# Protein content of outer membrane vesicles from untreated Elizabethkingia anophelis cultures

Elizabethkingia anophelis is a Gram-negative bacterium of the Bacteroidetes group that causes hospital-acquired bloodstream infections and meningitis, and strain C08 is an extensively drug-resistant clinical isolate. Outer membrane vesicles are small spheres that bud from the bacterial outer membrane and carry outer membrane, periplasmic and some other proteins. Here, vesicles were collected from mid-log cultures grown in LB broth for 6 h without antibiotic, as the untreated reference in a study of imipenem stress. They were purified by filtration, tangential flow filtration, size exclusion chromatography and ultracentrifugation before gel-assisted digestion and label-free LC-MS/MS.

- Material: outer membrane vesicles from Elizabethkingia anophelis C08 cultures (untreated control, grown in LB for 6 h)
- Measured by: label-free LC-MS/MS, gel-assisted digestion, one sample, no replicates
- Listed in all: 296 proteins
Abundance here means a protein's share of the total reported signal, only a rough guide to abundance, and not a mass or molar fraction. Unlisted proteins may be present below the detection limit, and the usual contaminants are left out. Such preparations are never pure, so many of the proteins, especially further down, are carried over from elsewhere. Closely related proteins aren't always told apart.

Rank	Gene or accession	Protein	Amount (%)
1	WP_024565640.1	OmpA family protein	13
2	WP_024566914.1	DUF5074 domain-containing protein	4.7
3	WP_009085335.1	hypothetical protein	4.4
4	WP_009094244.1	hypothetical protein	4.3
5	WP_024568269.1	hypothetical protein	4.3
6	WP_024567654.1	PorT family protein	2.6
7	WP_009086381.1	hypothetical protein	2.5
8	WP_009089873.1	outer membrane beta-barrel protein	2.5
9	WP_047034400.1	RagB/SusD family nutrient uptake outer membrane protein	2.5
10	WP_058878765.1	hypothetical protein	2.1
11	WP_024564073.1	PorT family protein	1.7
12	WP_061890275.1	hypothetical protein	1.6
13	WP_061889566.1	hypothetical protein	1.6
14	WP_160337413.1	tetratricopeptide repeat protein	1.3
15	WP_009091812.1	PorT family protein	1.2
16	WP_009087981.1	outer membrane beta-barrel protein	1.2
17	WP_078406973.1	TonB-dependent receptor	1.2
18	WP_029738922.1	hypothetical protein	1.2
19	WP_078691145.1	outer membrane beta-barrel protein	1.1
20	WP_021348632.1	SusC/RagA family TonB-linked outer membrane protein	1.1
21	WP_009086715.1	hydrolase GDSL	1.1
22	WP_031257433.1	hypothetical protein	1
23	WP_009087082.1	DUF4270 domain-containing protein	1
24	WP_009085033.1	OmpA family protein	1
25	WP_061890188.1	TonB-dependent receptor	0.86
26	WP_009088218.1	hypothetical protein	0.83
27	WP_021346736.1	PCMD domain-containing protein	0.82
28	WP_047033374.1	hypothetical protein	0.8
29	WP_021348654.1	PorT family protein	0.79
30	WP_176138469.1	lipocalin family protein	0.77
31	WP_009086716.1	outer membrane protein transport protein	0.76
32	WP_024564733.1	OmpW family protein	0.73
33	WP_009088199.1	OmpA family protein	0.71
34	WP_058877728.1	hypothetical protein	0.68
35	WP_021348626.1	RagB/SusD family nutrient uptake outer membrane protein	0.68
36	WP_009084428.1	membrane protein	0.67
37	WP_009091347.1	N-acetylmuramoyl-L-alanine amidase	0.65
38	WP_021348627.1	SusC/RagA family TonB-linked outer membrane protein	0.64
39	WP_024564869.1	TonB-dependent siderophore receptor	0.59
40	WP_104916472.1	PDZ domain-containing protein	0.56
41	WP_009087860.1	glucosaminidase domain-containing protein	0.55
42	WP_009085001.1	hypothetical protein	0.55
43	WP_009089957.1	fimbrillin family protein	0.53
44	WP_061890039.1	PDZ domain-containing protein	0.51
45	WP_009086748.1	outer membrane protein assembly factor BamD	0.46
46	WP_009087407.1	trypsin-like peptidase domain-containing protein	0.44
47	WP_021347879.1	erythromycin esterase family protein	0.44
48	WP_009084894.1	chaperonin GroEL	0.41
49	WP_115172652.1	PorT family protein	0.41
50	WP_009085351.1	peptidylprolyl isomerase	0.4
51	WP_024563928.1	S46 family peptidase	0.4
52	WP_034847000.1	TonB-dependent receptor plug domain-containing protein	0.39
53	WP_009084506.1	RagB/SusD family nutrient uptake outer membrane protein	0.38
54	WP_009087871.1	DUF4136 domain-containing protein	0.37
55	WP_061889821.1	hypothetical protein	0.36
56	WP_009085573.1	hypothetical protein	0.34
57	WP_009090122.1	superoxide dismutase family protein	0.32
58	WP_024564614.1	SusD/RagB family nutrient-binding outer membrane lipoprotein	0.32
59	WP_154492612.1	S46 family peptidase	0.3
60	WP_009088078.1	PorT family protein	0.3
61	WP_009090147.1	hypothetical protein	0.29
62	WP_009085336.1	hypothetical protein	0.29
63	WP_061889144.1	linear amide C-N hydrolase	0.28
64	WP_021347725.1	peptidylprolyl isomerase	0.27
65	WP_170924173.1	SusC/RagA family TonB-linked outer membrane protein	0.26
66	WP_078411904.1	DUF3078 domain-containing protein	0.26
67	WP_009087250.1	M48 family metallopeptidase	0.25
68	WP_021347693.1	BamA/TamA family outer membrane protein	0.25
69	WP_021348574.1	ankyrin repeat domain-containing protein	0.25
70	WP_021348063.1	SusD/RagB family nutrient-binding outer membrane lipoprotein	0.25
71	WP_009084489.1	hypothetical protein	0.24
72	WP_034785508.1	TlpA family protein disulfide reductase	0.24
73	WP_078394919.1	hypothetical protein	0.22
74	WP_035590229.1	hypothetical protein	0.22
75	WP_029728381.1	hypothetical protein	0.21
76	WP_024565115.1	hypothetical protein	0.21
77	WP_061889820.1	VCBS repeat-containing protein	0.21
78	WP_069147455.1	hypothetical protein	0.21
79	WP_021347384.1	endonuclease	0.2
80	WP_024566774.1	hypothetical protein	0.2
81	WP_024565261.1	thioredoxin fold domain-containing protein	0.2
82	WP_009087887.1	hypothetical protein	0.19
83	WP_009087449.1	LysM peptidoglycan-binding domain-containing protein	0.19
84	WP_009085193.1	META domain-containing protein	0.19
85	WP_009085208.1	outer membrane beta-barrel protein	0.19
86	WP_034848708.1	S8 family serine peptidase	0.19
87	WP_154491519.1	SusC/RagA family TonB-linked outer membrane protein	0.19
88	WP_009093978.1	S9 family peptidase	0.19
89	WP_021347383.1	carboxypeptidase regulatory-like domain-containing protein	0.19
90	WP_160337461.1	SusD/RagB family nutrient-binding outer membrane lipoprotein	0.18
91	WP_009086645.1	M1 family metallopeptidase	0.18
92	WP_078701603.1	DNA/RNA non-specific endonuclease	0.18
93	WP_021348629.1	RagB/SusD family nutrient uptake outer membrane protein	0.18
94	WP_078411681.1	RagB/SusD family nutrient uptake outer membrane protein	0.18
95	WP_035590291.1	OmpA family protein	0.18
96	WP_031257720.1	RagB/SusD family nutrient uptake outer membrane protein	0.18
97	WP_009089648.1	RHS repeat-associated core domain-containing protein	0.17
98	WP_149101068.1	hypothetical protein	0.17
99	WP_009092042.1	hypothetical protein	0.17
100	WP_009091088.1	hypothetical protein	0.17
101	WP_009089315.1	hypothetical protein	0.17
102	WP_021347734.1	hypothetical protein	0.16
103	WP_009086766.1	DUF4251 domain-containing protein	0.16
104	WP_009085206.1	porin family protein	0.15
105	WP_021348366.1	OmpA family protein	0.15
106	WP_102793315.1	hypothetical protein, partial	0.15
107	WP_009089978.1	hypothetical protein	0.15
108	WP_024564492.1	PorT family protein	0.15
109	WP_078396945.1	DUF4876 domain-containing protein	0.15
110	WP_047034141.1	peptidase S41	0.14
111	WP_009095022.1	aminopeptidase	0.14
112	WP_061889904.1	hypothetical protein	0.14
113	WP_009086290.1	DUF1573 domain-containing protein	0.14
114	WP_009094829.1	DUF2807 domain-containing protein	0.14
115	WP_009085402.1	hypothetical protein	0.13
116	WP_139018768.1	BlaB family subclass B1 metallo-beta-lactamase, partial	0.13
117	WP_009086767.1	M48 family metallopeptidase	0.13
118	WP_021347096.1	alkaline phosphatase family protein	0.13
119	WP_021348062.1	SusC/RagA family TonB-linked outer membrane protein	0.13
120	WP_021349014.1	fimbrillin family protein	0.13
121	WP_035589631.1	HmuY family protein	0.13
122	WP_078674373.1	DUF4377 domain-containing protein	0.12
123	WP_058877511.1	alkaline phosphatase family protein	0.12
124	WP_009086173.1	glycerophosphoryl diester phosphodiesterase	0.12
125	WP_024568296.1	hypothetical protein	0.12
126	WP_009088260.1	META domain-containing protein	0.12
127	WP_175284515.1	hypothetical protein, partial	0.11
128	WP_024568439.1	S1/P1 nuclease	0.11
129	WP_009088457.1	DUF4197 family protein	0.11
130	WP_160337700.1	hypothetical protein	0.11
131	WP_009084806.1	TonB-dependent receptor	0.11
132	WP_145915288.1	hypothetical protein	0.11
133	WP_021348466.1	hypothetical protein	0.1
134	WP_035588201.1	peptidase S41	0.1
135	WP_061889074.1	5'-nucleotidase, lipoprotein e(P4) family	0.1
136	WP_021348014.1	YceI family protein	0.1
137	WP_009091459.1	SH3 domain-containing protein	0.099
138	WP_009085440.1	hypothetical protein	0.098
139	WP_047033497.1	M13 family metallopeptidase	0.098
140	WP_102793447.1	PepSY-like domain-containing protein, partial	0.097
141	WP_061890170.1	hypothetical protein	0.095
142	WP_009094636.1	TonB-dependent receptor	0.09
143	WP_009086437.1	NADP-specific glutamate dehydrogenase	0.089
144	WP_035590231.1	hypothetical protein	0.089
145	WP_049037986.1	ecotin family protein	0.088
146	WP_009087735.1	hypothetical protein	0.087
147	WP_009085043.1	hypothetical protein	0.082
148	WP_009084982.1	hypothetical protein	0.078
149	WP_069147988.1	SusE domain-containing protein	0.078
150	WP_021347692.1	OmpH family outer membrane protein	0.078
151	WP_058877702.1	DUF2271 domain-containing protein	0.076
152	WP_009092004.1	outer membrane lipoprotein carrier protein LolA	0.075
153	WP_009092066.1	DUF1343 domain-containing protein	0.075
154	WP_024563839.1	GLPGLI family protein	0.075
155	WP_024565046.1	CME family class A extended-spectrum beta-lactamase	0.072
156	WP_009086549.1	SPOR domain-containing protein	0.071
157	WP_034849250.1	NADP-dependent malic enzyme	0.071
158	WP_024564104.1	META domain-containing protein	0.07
159	WP_185152329.1	superoxide dismutase	0.07
160	WP_009085619.1	ferritin	0.069
161	WP_009093915.1	TonB-dependent receptor	0.066
162	WP_024564615.1	SusC/RagA family TonB-linked outer membrane protein	0.066
163	WP_087093558.1	aminopeptidase	0.065
164	WP_009086161.1	S9 family peptidase	0.065
165	WP_009086268.1	beta-glucosidase BglX	0.063
166	WP_009084460.1	glycoside hydrolase family 125 protein	0.063
167	WP_102793929.1	hypothetical protein	0.062
168	WP_061889791.1	M3 family metallopeptidase	0.062
169	WP_009086536.1	hypothetical protein	0.061
170	WP_024567043.1	glycoside hydrolase family 97 protein	0.06
171	WP_009086443.1	DUF3078 domain-containing protein	0.06
172	WP_009089858.1	M28 family peptidase	0.06
173	WP_009085377.1	M13 family metallopeptidase	0.059
174	WP_024566055.1	porin	0.059
175	WP_009088568.1	hypothetical protein	0.058
176	WP_009085353.1	peptidyl-prolyl cis-trans isomerase	0.056
177	WP_009085375.1	M28 family peptidase	0.055
178	WP_009086583.1	hypothetical protein	0.055
179	WP_021347042.1	DUF4292 domain-containing protein	0.055
180	WP_009089504.1	hypothetical protein	0.055
181	WP_154491777.1	hypothetical protein	0.055
182	WP_049037651.1	TonB-dependent receptor, partial	0.054
183	WP_034845852.1	M20/M25/M40 family metallo-hydrolase	0.052
184	WP_009089118.1	glycoside hydrolase family 3 protein	0.052
185	WP_029729070.1	TonB-dependent receptor	0.052
186	WP_024566969.1	gamma-glutamyltransferase	0.051
187	WP_009087419.1	N-acetylmuramoyl-L-alanine amidase	0.05
188	WP_024565445.1	peptidase M12	0.05
189	WP_035590020.1	hypothetical protein	0.05
190	WP_009087453.1	hypothetical protein	0.049
191	WP_009088348.1	TolC family protein	0.048
192	WP_009092076.1	L-glutamate gamma-semialdehyde dehydrogenase	0.048
193	WP_034846658.1	hypothetical protein	0.048
194	WP_009094744.1	hypothetical protein	0.048
195	WP_009088673.1	thiol-activated cytolysin family protein	0.048
196	WP_009086912.1	hypothetical protein	0.048
197	WP_078396163.1	calcium-binding protein	0.047
198	WP_058878981.1	insulinase family protein	0.047
199	WP_049037995.1	hypothetical protein	0.046
200	WP_009087583.1	BamA/TamA family outer membrane protein	0.046
201	WP_024564385.1	PQQ-dependent sugar dehydrogenase	0.045
202	WP_176370706.1	hypothetical protein	0.045
203	WP_009090096.1	carboxy terminal-processing peptidase	0.044
204	WP_078674290.1	hypothetical protein	0.043
205	WP_078690530.1	TonB-dependent receptor	0.043
206	WP_021348899.1	YceI family protein	0.042
207	WP_165698307.1	hypothetical protein	0.042
208	WP_058878984.1	insulinase family protein	0.042
209	WP_009091090.1	hypothetical protein	0.041
210	WP_160337460.1	SusC/RagA family TonB-linked outer membrane protein	0.041
211	WP_035588240.1	M1 family metallopeptidase	0.04
212	WP_021346316.1	DUF3575 domain-containing protein	0.04
213	WP_024564829.1	hypothetical protein	0.04
214	WP_078724982.1	type I glyceraldehyde-3-phosphate dehydrogenase	0.04
215	WP_009088674.1	thiol-activated cytolysin family protein	0.04
216	WP_024564055.1	hypothetical protein	0.037
217	WP_009089089.1	endonuclease/exonuclease/phosphatase family protein	0.037
218	WP_024564802.1	insulinase family protein	0.037
219	WP_009085460.1	lipoprotein	0.036
220	WP_072052547.1	3',5'-cyclic-nucleotide phosphodiesterase, partial	0.036
221	WP_061890362.1	polysaccharide biosynthesis/export family protein	0.035
222	WP_009086599.1	hypothetical protein	0.035
223	WP_047033541.1	hypothetical protein	0.034
224	WP_009088323.1	DUF2490 domain-containing protein	0.033
225	WP_009085140.1	glycoside hydrolase	0.033
226	WP_009090647.1	hypothetical protein	0.032
227	WP_009085417.1	S9 family peptidase	0.032
228	WP_024565950.1	polysaccharide biosynthesis/export family protein	0.031
229	WP_021348698.1	insulinase family protein	0.03
230	WP_021346902.1	hypothetical protein	0.029
231	WP_009091351.1	insulinase family protein	0.029
232	WP_009090624.1	lactonase family protein	0.028
233	WP_021347540.1	peptidase M14	0.028
234	WP_021348489.1	hypothetical protein	0.027
235	WP_009091505.1	family 20 glycosylhydrolase	0.027
236	WP_069148586.1	hypothetical protein	0.027
237	WP_021346911.1	DUF4294 domain-containing protein	0.027
238	WP_024565464.1	TonB-dependent receptor plug domain-containing protein	0.026
239	WP_021346608.1	redoxin family protein	0.025
240	WP_009085227.1	serine hydrolase	0.025
241	WP_009085965.1	Gfo/Idh/MocA family oxidoreductase	0.025
242	WP_024567217.1	hypothetical protein	0.024
243	WP_009084804.1	tetratricopeptide repeat protein	0.024
244	WP_021347830.1	hypothetical protein	0.024
245	WP_035589636.1	TonB-dependent siderophore receptor	0.024
246	WP_021348064.1	SusD/RagB family nutrient-binding outer membrane lipoprotein	0.024
247	WP_081318966.1	glycoside hydrolase family 2 protein	0.023
248	WP_024564920.1	esterase-like activity of phytase family protein	0.023
249	WP_058878173.1	RICIN domain-containing protein	0.023
250	WP_061889469.1	phosphatase PAP2 family protein	0.023
251	WP_009090686.1	tetratricopeptide repeat protein	0.022
252	WP_009085946.1	aminomethyl-transferring glycine dehydrogenase	0.022
253	WP_061889936.1	hypothetical protein	0.021
254	WP_021348896.1	outer membrane beta-barrel protein	0.021
255	WP_024568923.1	TolC family protein	0.02
256	WP_009084698.1	DUF2911 domain-containing protein	0.02
257	WP_078724076.1	hypothetical protein	0.02
258	WP_009085901.1	LysM peptidoglycan-binding domain-containing protein	0.02
259	WP_009087788.1	serine hydrolase	0.02
260	WP_152512629.1	hypothetical protein	0.019
261	WP_078691074.1	S9 family peptidase	0.019
262	WP_009084462.1	lipocalin family protein	0.019
263	WP_009087437.1	RagB/SusD family nutrient uptake outer membrane protein	0.018
264	WP_009087889.1	TonB-dependent receptor	0.018
265	WP_185260312.1	hypothetical protein	0.018
266	WP_072052581.1	spondin domain-containing protein, partial	0.017
267	WP_009087439.1	TonB-dependent receptor	0.016
268	WP_009086745.1	TolC family protein	0.016
269	WP_009084764.1	C40 family peptidase	0.016
270	WP_009088636.1	fructose-6-phosphate aldolase	0.016
271	WP_170874726.1	FAD:protein FMN transferase	0.015
272	WP_009089234.1	DUF2807 domain-containing protein	0.015
273	WP_009091998.1	hypothetical protein	0.014
274	WP_021346857.1	thioredoxin family protein	0.014
275	WP_009094049.1	TonB-dependent receptor	0.014
276	WP_009084266.1	metallophosphoesterase	0.013
277	WP_160337667.1	hemolysin	0.013
278	WP_078407181.1	hypothetical protein	0.012
279	WP_009090067.1	patatin-like phospholipase domain-containing protein	0.012
280	WP_024567908.1	SusC/RagA family TonB-linked outer membrane protein	0.012
281	WP_009089972.1	C40 family peptidase	0.011
282	WP_009090649.1	glutathione peroxidase	0.011
283	WP_021347629.1	TonB-dependent receptor	0.011
284	WP_009090608.1	TonB-dependent receptor	0.01
285	WP_009089163.1	c-type cytochrome	0.01
286	WP_154491120.1	isoaspartyl peptidase/L-asparaginase	0.01
287	WP_009091025.1	adenosine kinase	0.0093
288	WP_009084949.1	DPP IV N-terminal domain-containing protein	0.009
289	WP_009085512.1	C40 family peptidase	0.0079
290	WP_009088795.1	SusD/RagB family nutrient-binding outer membrane lipoprotein	0.0067
291	WP_009090508.1	hypothetical protein	0.0067
292	WP_009093761.1	energy transducer TonB	0.0066
293	WP_009086738.1	hypothetical protein	0.0065
294	WP_024565821.1	TolC family protein	0.0064
295	WP_165698361.1	TolC family protein	0.0034
296	WP_072052538.1	hypothetical protein, partial	0.001

The most abundant proteins are outer membrane components typical of Bacteroidetes: OmpA family proteins, PorT family and other outer membrane beta-barrel proteins, SusC/RagA TonB-linked receptors paired with RagB/SusD nutrient-uptake lipoproteins, and further TonB-dependent receptors. Many highly ranked entries are annotated only as hypothetical proteins. Cytoplasmic proteins such as the chaperonin GroEL are present at lower levels, so the preparation may include some material from lysed cells. Values are each protein's share of the total signal in the sample, not absolute amounts.